Title: Gallus gallus OGDH 2-oxoglutarate dehydrogenase complex component E1

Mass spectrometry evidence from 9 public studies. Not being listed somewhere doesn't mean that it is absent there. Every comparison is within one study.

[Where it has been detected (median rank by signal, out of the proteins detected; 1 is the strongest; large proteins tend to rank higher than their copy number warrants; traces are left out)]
liver	rank 190 of 3300 (2 studies, 40 to 340)
bursa of Fabricius (Gallus gallus with Reticuloendotheliosis virus)	rank 360 of 5600 (1 study)
breast muscle	rank 150 of 400 (1 study)
skeletal muscle	rank 250 of 1000 (1 study)
brain	rank 1100 of 6300 (1 study)
embryonic fibroblasts	rank 750 of 2300 (1 study)
DT40 cells	rank 1100 of 5100 (2 studies)

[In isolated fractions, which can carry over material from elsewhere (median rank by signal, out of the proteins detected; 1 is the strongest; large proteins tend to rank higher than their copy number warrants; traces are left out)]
pectoralis major muscle, sarcoplasmic reticulum	rank 130 of 1700 (1 study)
DT40 cells, chromatin	rank 1400 of 5700 (1 study)